# Mouse hippocampal phosphorylation sites 24 h after pilocarpine-induced status epilepticus compared with mock treatment

Adult male C57BL/6N mice received pilocarpine, a muscarinic agonist, to induce status epilepticus, which was ended after 40 minutes with diazepam. Controls got saline plus diazepam. Hippocampi were collected a day later, and titanium dioxide-enriched phosphopeptides were measured by parallel reaction monitoring, targeting sites selected from an earlier discovery screen of the same model.

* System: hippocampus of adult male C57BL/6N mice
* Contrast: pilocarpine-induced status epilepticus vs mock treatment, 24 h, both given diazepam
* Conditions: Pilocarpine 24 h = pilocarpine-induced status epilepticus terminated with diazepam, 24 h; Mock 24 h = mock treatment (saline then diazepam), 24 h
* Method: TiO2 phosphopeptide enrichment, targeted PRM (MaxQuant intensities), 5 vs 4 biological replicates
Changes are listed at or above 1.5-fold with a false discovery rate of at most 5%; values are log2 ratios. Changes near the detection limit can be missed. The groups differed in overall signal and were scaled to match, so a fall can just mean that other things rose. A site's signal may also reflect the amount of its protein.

Of 224 phosphorylation sites tested, 8 were higher and none lower in “Pilocarpine 24 h” than in “Mock 24 h”.

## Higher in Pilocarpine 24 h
* Camk2b T382 Calcium/calmodulin-dependent protein kinase type II subunit beta [P28652] | +3.6, 3/3 agree, q=0.0009
* Mapk3 T203 Mitogen-activated protein kinase [Q63844] | +1.6, 5/5 agree, q=0.03
* Fgd4 S702 FYVE, RhoGEF and PH domain-containing protein 4 [Q91ZT5] | +1.5, 4/4 agree, q=0.04
* Clip1 S662 CAP-Gly domain-containing linker protein 1 [Q922J3] | +1.5, 5/5 agree, q=0.02
* Zfp36l1 S54 mRNA decay activator protein ZFP36L1 [P23950] | +1.5, 5/5 agree, q=0.01
* Ddx20 S569 Probable ATP-dependent RNA helicase DDX20 [Q9JJY4] | +1.4, 5/5 agree, q=0.003
* Map2 S365 Microtubule-associated protein 2 [P20357] | +1.2, 5/5 agree, q=0.01
* Dbn1 S241 Drebrin [Q9QXS6] | +1.0, 5/5 agree, q=0.04

All sites that pass the test are higher after seizures, led by Camk2b T382 and the activating T203 of Mapk3 (ERK1). The others lie on the Rho-family exchange factor Fgd4, the mRNA decay factor Zfp36l1, the helicase Ddx20 and the cytoskeletal proteins Map2, drebrin and Clip1. By 24 h protein levels also shift in this model, and these site intensities are not adjusted for protein abundance.